# Dsc3 Desmocollin-3, Mus musculus

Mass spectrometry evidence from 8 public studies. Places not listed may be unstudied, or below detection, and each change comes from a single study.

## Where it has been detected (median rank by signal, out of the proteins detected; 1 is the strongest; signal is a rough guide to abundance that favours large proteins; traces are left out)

  back skin; #460 of 3600 (1 study)
  forepaw; #590 of 3500 (1 study)
  ear dermis; #570 of 2000 (1 study)
  skin; #870 of 2700 (3 studies, 130 to 1500)
  saliva; #1000 of 2700 (1 study)
  back skin dermis; #860 of 1900 (1 study)
  cornea; #750 of 1100 (1 study)

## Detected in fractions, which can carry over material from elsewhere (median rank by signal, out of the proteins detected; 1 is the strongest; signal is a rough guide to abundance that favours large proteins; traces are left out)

  keratinocytes, culture medium; #47 of 330 (1 study)

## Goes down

  kidney of C57BL/6J mice | 4 weeks vs 1 week of age | 2.5x (n=10)